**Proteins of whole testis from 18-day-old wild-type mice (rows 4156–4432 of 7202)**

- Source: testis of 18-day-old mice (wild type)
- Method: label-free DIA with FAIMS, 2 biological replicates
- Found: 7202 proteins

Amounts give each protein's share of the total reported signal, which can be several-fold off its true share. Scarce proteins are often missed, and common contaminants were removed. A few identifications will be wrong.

Cybc1 (Cytochrome b-245 chaperone 1): 20 ppm; Chp2 (Calcineurin B homologous protein 2): 20 ppm; Ppp4r3b (Serine/threonine-protein phosphatase 4 regulatory subunit 3B): 19 ppm; Gpld1 (Phosphatidylinositol-glycan-specific phospholipase D): 19 ppm; Axl (Tyrosine-protein kinase receptor UFO): 19 ppm; Nsmce4a (Non-structural maintenance of chromosomes element 4): 19 ppm; Map7d2 (MAP7 domain-containing protein 2): 19 ppm; Alkbh7 (Alpha-ketoglutarate-dependent dioxygenase alkB homolog 7, mitochondrial): 19 ppm; Mia3 (Transport and Golgi organization protein 1 homolog): 19 ppm; Dmxl1 (DmX-like protein 1): 19 ppm; Ercc6l (DNA excision repair protein ERCC-6-like): 19 ppm; Dusp3 (Dual specificity protein phosphatase 3): 19 ppm; Cenpf (Centromere protein F): 19 ppm; Pard3b (Partitioning defective 3 homolog B): 19 ppm; Emilin3 (EMILIN-3): 19 ppm; Med20 (Mediator of RNA polymerase II transcription subunit 20): 19 ppm; Rbm26 (RNA-binding protein 26): 19 ppm; Dis3l2 (DIS3-like exonuclease 2): 19 ppm; Sytl4 (Synaptotagmin-like protein 4): 19 ppm; Mrpl28 (Large ribosomal subunit protein bL28m): 19 ppm.
Macroh2a2 (Core histone macro-H2A.2): 19 ppm; Pum2 (Pumilio homolog 2): 19 ppm; Hsbp1 (Heat shock factor-binding protein 1): 19 ppm; Rfk (Riboflavin kinase): 19 ppm; Ddx51 (ATP-dependent RNA helicase DDX51): 19 ppm; Mrfap1 (MORF4 family-associated protein 1): 19 ppm; Krr1 (KRR1 small subunit processome component homolog): 19 ppm; Etnk2 (Ethanolamine kinase 2): 19 ppm; Brwd1 (Bromodomain and WD repeat-containing protein 1): 19 ppm; Mex3d (RNA-binding protein MEX3D): 19 ppm; Acy3 (N-acyl-aromatic-L-amino acid amidohydrolase (carboxylate-forming)): 19 ppm; Paf1 (RNA polymerase II-associated factor 1 homolog): 19 ppm; Rab35 (Ras-related protein Rab-35): 19 ppm; Igf1r (Insulin-like growth factor 1 receptor): 19 ppm; Fry (Protein furry homolog): 19 ppm; Focad (Focadhesin): 19 ppm; Cpsf4 (Cleavage and polyadenylation specificity factor subunit 4): 19 ppm; Fbn2 (Fibrillin-2): 19 ppm; Ndufb8 (NADH dehydrogenase [ubiquinone] 1 beta subcomplex subunit 8, mitochondrial): 19 ppm; Hgh1 (Protein HGH1 homolog): 19 ppm.
Pak4 (Serine/threonine-protein kinase PAK 4): 19 ppm; Fam118a (Protein FAM118A): 19 ppm; Cbll1 (E3 ubiquitin-protein ligase Hakai): 19 ppm; Ccnyl1 (Cyclin-Y-like protein 1): 19 ppm; Rbm6 (RNA binding motif protein 6): 19 ppm; Gosr1 (Golgi SNAP receptor complex member 1): 19 ppm; Fhl2 (Four and a half LIM domains protein 2): 19 ppm; Hacd2 (Very-long-chain (3R)-3-hydroxyacyl-CoA dehydratase 2): 19 ppm; Nudt16 (U8 snoRNA-decapping enzyme): 19 ppm; Pcnt (Pericentrin): 19 ppm; Tti1 (TELO2-interacting protein 1 homolog): 19 ppm; Cd82 (CD82 antigen): 19 ppm; Haus5 (HAUS augmin-like complex subunit 5): 19 ppm; Kif2c (Kinesin-like protein KIF2C): 19 ppm; Snupn (Snurportin-1): 19 ppm; Msmo1 (Methylsterol monooxygenase 1): 19 ppm; Commd10 (COMM domain-containing protein 10): 19 ppm; Dnah11 (Dynein, axonemal, heavy chain 11): 19 ppm; Mcm3ap (Germinal-center associated nuclear protein): 19 ppm; Vps39 (Vam6/Vps39-like protein): 19 ppm.
Tbc1d5 (TBC1 domain family member 5): 19 ppm; Nol10 (Nucleolar protein 10): 19 ppm; Mnd1 (Meiotic nuclear division protein 1 homolog): 19 ppm; Med1 (Mediator of RNA polymerase II transcription subunit 1): 19 ppm; Rfc1 (Replication factor C subunit 1): 19 ppm; Ngdn (Neuroguidin): 19 ppm; Cnot7 (CCR4-NOT transcription complex subunit 7): 19 ppm; Zc3h14 (Zinc finger CCCH domain-containing protein 14): 19 ppm; Ocln (Occludin): 19 ppm; Kiaa1671 (Uncharacterized protein KIAA1671): 19 ppm; Wdr45b (WD repeat domain phosphoinositide-interacting protein 3): 19 ppm; Dcaf13 (DDB1- and CUL4-associated factor 13): 19 ppm; Serinc5 (Serine incorporator 5): 19 ppm; Myzap (Myocardial zonula adherens protein): 19 ppm; Thoc7 (THO complex subunit 7 homolog): 19 ppm; Pla2g15 (Lysosomal phospholipase A and acyltransferase): 19 ppm; Cd68 (Macrosialin): 19 ppm; Efemp2 (EGF-containing fibulin-like extracellular matrix protein 2): 19 ppm; Bin1 (Myc box-dependent-interacting protein 1): 19 ppm; Atg5 (Autophagy protein 5): 19 ppm.
Mageb16 (Melanoma-associated antigen B16): 19 ppm; Aacs (Acetoacetyl-CoA synthetase): 19 ppm; Arl6ip6 (ADP-ribosylation factor-like protein 6-interacting protein 6): 19 ppm; Dbil5 (Diazepam-binding inhibitor-like 5): 19 ppm; Rb1 (Retinoblastoma-associated protein): 19 ppm; Bicd2 (Protein bicaudal D homolog 2): 19 ppm; St3gal4 (CMP-N-acetylneuraminate-beta-galactosamide-alpha-2,3-sialyltransferase 4): 19 ppm; Znf593 (Zinc finger protein 593): 19 ppm; Dxo (Decapping and exoribonuclease protein): 19 ppm; Sdhc (Succinate dehydrogenase cytochrome b560 subunit, mitochondrial): 18 ppm; Them6 (Protein THEM6): 18 ppm; Aup1 (Lipid droplet-regulating VLDL assembly factor AUP1): 18 ppm; Ethe1 (Persulfide dioxygenase ETHE1, mitochondrial): 18 ppm; Jpt2 (Jupiter microtubule associated homolog 2): 18 ppm; Wnk4 (Serine/threonine-protein kinase WNK4): 18 ppm; Zfyve26 (Zinc finger FYVE domain-containing protein 26): 18 ppm; Med18 (Mediator of RNA polymerase II transcription subunit 18): 18 ppm; Tbc1d22a (TBC1 domain family member 22A): 18 ppm; Cdc45 (Cell division control protein 45 homolog): 18 ppm; Sap30bp (SAP30-binding protein): 18 ppm.
Mgarp (Protein MGARP): 18 ppm; Ncor2 (Nuclear receptor corepressor 2): 18 ppm; Sptlc1 (Serine palmitoyltransferase 1): 18 ppm; Atad2b (ATPase family, AAA domain containing 2B): 18 ppm; Gstt3 (Glutathione S-transferase theta-3): 18 ppm; Man1a2 (Mannosyl-oligosaccharide 1,2-alpha-mannosidase IB): 18 ppm; Commd7 (COMM domain-containing protein 7): 18 ppm; Frmd8 (FERM domain-containing protein 8): 18 ppm; Ints12 (Integrator complex subunit 12): 18 ppm; Prkd3 (Serine/threonine-protein kinase D3): 18 ppm; Uevld (Ubiquitin-conjugating enzyme E2 variant 3): 18 ppm; Pdlim7 (PDZ and LIM domain protein 7): 18 ppm; Usp40 (Ubiquitin carboxyl-terminal hydrolase 40): 18 ppm; Wtap (Pre-mRNA-splicing regulator WTAP): 18 ppm; Nabp1 (SOSS complex subunit B2): 18 ppm; Tbpl1 (TATA box-binding protein-like 1): 18 ppm; Mug2 (Murinoglobulin-2): 18 ppm; Lama4 (Laminin subunit alpha-4): 18 ppm; Abt1 (Activator of basal transcription 1): 18 ppm; Med30 (Mediator of RNA polymerase II transcription subunit 30): 18 ppm.
Psmc3ip (Homologous-pairing protein 2 homolog): 18 ppm; Lmtk2 (Serine/threonine-protein kinase LMTK2): 18 ppm; Prpf18 (Pre-mRNA-splicing factor 18): 18 ppm; Htra2 (Serine protease HTRA2, mitochondrial): 18 ppm; Smc5 (Structural maintenance of chromosomes protein 5): 18 ppm; Plgrkt (Plasminogen receptor (KT)): 18 ppm; Crebbp (Histone lysine acetyltransferase CREBBP): 18 ppm; Synj2bp (Synaptojanin-2-binding protein): 18 ppm; Akap13 (A-kinase anchor protein 13): 18 ppm; Cdk4 (Cyclin-dependent kinase 4): 18 ppm; Edf1 (Endothelial differentiation-related factor 1): 18 ppm; Polr1b (DNA-directed RNA polymerase I subunit RPA2): 18 ppm; Serpina3n (Serine protease inhibitor A3N): 18 ppm; Ddx56 (Probable ATP-dependent RNA helicase DDX56): 18 ppm; Col6a6 (Collagen alpha-6(VI) chain): 18 ppm; Chd3 (DNA helicase): 18 ppm; Ptpra (Receptor-type tyrosine-protein phosphatase alpha): 18 ppm; Stxbp5 (Syntaxin-binding protein 5): 18 ppm; Aak1 (AP2-associated protein kinase 1): 18 ppm; Washc2 (WASH complex subunit 2): 18 ppm.
Gtf3c3 (General transcription factor IIIC, polypeptide 3): 18 ppm; Trmt10c (tRNA methyltransferase 10 homolog C): 18 ppm; Usp11 (Ubiquitin carboxyl-terminal hydrolase 11): 18 ppm; Rab3a (Ras-related protein Rab-3A): 18 ppm; Zmym1 (Zinc finger, MYM domain containing 1): 18 ppm; Col5a1 (Collagen alpha-1(V) chain): 18 ppm; Ncapg (Non-SMC condensin I complex, subunit G): 18 ppm; Men1 (Menin): 18 ppm; Wdr74 (WD repeat-containing protein 74): 18 ppm; Rnf185 (E3 ubiquitin-protein ligase RNF185): 18 ppm; Hikeshi (Protein Hikeshi): 18 ppm; Rbm19 (Probable RNA-binding protein 19): 18 ppm; Utp6 (U3 small nucleolar RNA-associated protein 6 homolog): 18 ppm; Tasor (Protein TASOR): 18 ppm; Itfg1 (T-cell immunomodulatory protein): 18 ppm; Vma12 (Vacuolar ATPase assembly protein VMA12): 18 ppm; Ehmt2 (Histone-lysine N-methyltransferase EHMT2): 18 ppm; Ccdc93 (Coiled-coil domain-containing protein 93): 18 ppm; Nop10 (H/ACA ribonucleoprotein complex subunit 3): 18 ppm; Nadk (NAD kinase): 18 ppm.
Tacc2 (Transforming acidic coiled-coil-containing protein 2): 18 ppm; Plcg1 (1-phosphatidylinositol 4,5-bisphosphate phosphodiesterase gamma-1): 18 ppm; Acad10 (Acyl-CoA dehydrogenase family member 10): 18 ppm; Tradd (Tumor necrosis factor receptor type 1-associated DEATH domain protein): 18 ppm; Spg11 (Spatacsin): 18 ppm; Suz12 (Polycomb protein Suz12): 18 ppm; Ireb2 (Iron-responsive element-binding protein 2): 18 ppm; Tex11 (Testis-expressed protein 11): 18 ppm; Atp9a (Probable phospholipid-transporting ATPase IIA): 18 ppm; Fkbp14 (Peptidyl-prolyl cis-trans isomerase FKBP14): 18 ppm; Nufip2 (FMR1-interacting protein NUFIP2): 18 ppm; Igsf8 (Immunoglobulin superfamily member 8): 18 ppm; Sorbs3 (Vinexin): 18 ppm; Cecr2 (Chromatin remodeling regulator CECR2): 18 ppm; Iscu (Iron-sulfur cluster assembly enzyme ISCU): 18 ppm; Serpind1 (Heparin cofactor 2): 18 ppm; Dym (Dymeclin): 18 ppm; Mki67 (Proliferation marker protein Ki-67): 18 ppm; Rpp40 (Ribonuclease P protein subunit p40): 18 ppm; Osbpl10 (Oxysterol-binding protein-related protein 10): 18 ppm.
Ube2e3 (Ubiquitin-conjugating enzyme E2 E3): 18 ppm; Arhgef11 (Rho guanine nucleotide exchange factor (GEF) 11): 18 ppm; Glmp (Glycosylated lysosomal membrane protein): 18 ppm; Foxred1 (FAD-dependent oxidoreductase domain-containing protein 1): 18 ppm; Nop53 (Ribosome biogenesis protein NOP53): 18 ppm; Iqsec1 (IQ motif and SEC7 domain-containing protein 1): 18 ppm; Rbx1 (E3 ubiquitin-protein ligase RBX1): 18 ppm; Ubl5 (Ubiquitin-like protein 5): 18 ppm; B4galt1 (Beta-1,4-galactosyltransferase 1): 18 ppm; Fbxo3 (F-box only protein 3): 18 ppm; Ptbp3 (Polypyrimidine tract-binding protein 3): 18 ppm; Mbd2 (Methyl-CpG-binding domain protein 2): 18 ppm; Exosc2 (Exosome complex component RRP4): 18 ppm; Rnls (Renalase): 18 ppm; Itm2c (Integral membrane protein 2C): 17 ppm; Akr1e2 (1,5-anhydro-D-fructose reductase): 17 ppm; Dctn5 (Dynactin subunit 5): 17 ppm; Slc12a2 (Solute carrier family 12 member 2): 17 ppm; Crip1 (Cysteine-rich protein 1): 17 ppm; Ogfod1 (Prolyl 3-hydroxylase OGFOD1): 17 ppm.
Spa17 (Sperm surface protein Sp17): 17 ppm; Cast (Calpastatin): 17 ppm; Mier1 (Mesoderm induction early response protein 1): 17 ppm; Mtmr12 (Myotubularin-related protein 12): 17 ppm; Idua (Alpha-L-iduronidase): 17 ppm; Ripk1 (Receptor-interacting serine/threonine-protein kinase 1): 17 ppm; Mospd2 (Motile sperm domain-containing protein 2): 17 ppm; Haus1 (HAUS augmin-like complex subunit 1): 17 ppm; Capg (Macrophage-capping protein): 17 ppm; Lactb2 (Endoribonuclease LACTB2): 17 ppm; Tyms (Thymidylate synthase): 17 ppm; Maob (Amine oxidase [flavin-containing] B): 17 ppm; Rrs1 (Ribosome biogenesis regulatory protein homolog): 17 ppm; Cadps (Calcium-dependent secretion activator 1): 17 ppm; Prpf40b (Pre-mRNA-processing factor 40 homolog B): 17 ppm; Wdr33 (pre-mRNA 3' end processing protein WDR33): 17 ppm; Fthl17c (Ferritin): 17 ppm; Fsd1 (Fibronectin type III and SPRY domain-containing protein 1): 17 ppm; Bpnt2 (Golgi-resident adenosine 3',5'-bisphosphate 3'-phosphatase): 17 ppm; Snx17 (Sorting nexin-17): 17 ppm.
Bag5 (BAG family molecular chaperone regulator 5): 17 ppm; Cdk8 (Cyclin-dependent kinase 8): 17 ppm; Trim71 (E3 ubiquitin-protein ligase TRIM71): 17 ppm; Ube2g2 (Ubiquitin-conjugating enzyme E2 G2): 17 ppm; Taco1 (Translational activator of cytochrome c oxidase 1): 17 ppm; Terf2 (Telomeric repeat-binding factor 2): 17 ppm; Pank1 (Pantothenate kinase 1): 17 ppm; Trim24 (Transcription intermediary factor 1-alpha): 17 ppm; Cyp26b1 (Cytochrome P450 26B1): 17 ppm; Uimc1 (BRCA1-A complex subunit RAP80): 17 ppm; Uros (Uroporphyrinogen-III synthase): 17 ppm; Rad23a (UV excision repair protein RAD23 homolog A): 17 ppm; Prim2 (DNA primase large subunit): 17 ppm; St3gal5 (Lactosylceramide alpha-2,3-sialyltransferase): 17 ppm; Dnajc19 (Mitochondrial import inner membrane translocase subunit TIM14): 17 ppm; Sorbs1 (Sorbin and SH3 domain-containing protein 1): 17 ppm; Zhx3 (Zinc fingers and homeoboxes protein 3): 17 ppm; Mmgt1 (ER membrane protein complex subunit 5): 17 ppm; Ddx52 (Probable ATP-dependent RNA helicase DDX52): 17 ppm; Flad1 (FAD synthase): 17 ppm.
Jak1 (Tyrosine-protein kinase JAK1): 17 ppm; Cep170 (Centrosomal protein of 170 kDa): 17 ppm; Pip4k2a (Phosphatidylinositol 5-phosphate 4-kinase type-2 alpha): 17 ppm; Ercc6 (DNA excision repair protein ERCC-6): 17 ppm; Mrpl50 (Large ribosomal subunit protein mL50): 17 ppm; Rex1bd (Required for excision 1-B domain-containing protein): 17 ppm, seen in 1 of 2; Rbm44 (RNA-binding protein 44): 17 ppm; Lrp8 (Low-density lipoprotein receptor-related protein 8): 17 ppm; Dpf2 (Zinc finger protein ubi-d4): 17 ppm; Nsmce2 (E3 SUMO-protein ligase NSE2): 17 ppm; Irf3 (Interferon regulatory factor 3): 17 ppm; Bak1 (Bcl-2 homologous antagonist/killer): 17 ppm; Igfals (Insulin-like growth factor-binding protein complex acid labile subunit): 17 ppm; Rprd1a (Regulation of nuclear pre-mRNA domain-containing protein 1A): 17 ppm; Rgl1 (Ral guanine nucleotide dissociation stimulator-like 1): 17 ppm; Bltp1 (Bridge-like lipid transfer protein family member 1): 17 ppm; Cux1 (Homeobox protein cut-like 1): 17 ppm; Pdlim4 (PDZ and LIM domain protein 4): 17 ppm; Fxn (Frataxin, mitochondrial): 17 ppm; Bckdk (Branched-chain alpha-ketoacid dehydrogenase kinase): 17 ppm.
Spata33 (Spermatogenesis-associated protein 33): 17 ppm; Tpx2 (Targeting protein for Xklp2): 17 ppm; Kdm5c (Lysine-specific demethylase 5C): 17 ppm; Ifitm3 (Interferon-induced transmembrane protein 3): 17 ppm; Exosc4 (Exosome complex component RRP41): 17 ppm; Angel2 (Protein angel homolog 2): 17 ppm; Mier3 (Mesoderm induction early response protein 3): 17 ppm; Gramd2b (GRAM domain-containing protein 2B): 17 ppm; Vhl (von Hippel-Lindau disease tumor suppressor): 17 ppm; Postn (Periostin): 17 ppm; Arfip2 (Arfaptin-2): 17 ppm; Rpusd2 (Pseudouridylate synthase RPUSD2): 17 ppm; Dip2b (Disco-interacting protein 2 homolog B): 17 ppm; Mnat1 (CDK-activating kinase assembly factor MAT1): 17 ppm; Ints6l (Integrator complex subunit 6-like): 17 ppm; Cd200 (OX-2 membrane glycoprotein): 17 ppm; Adgrl1 (Adhesion G protein-coupled receptor L1): 17 ppm.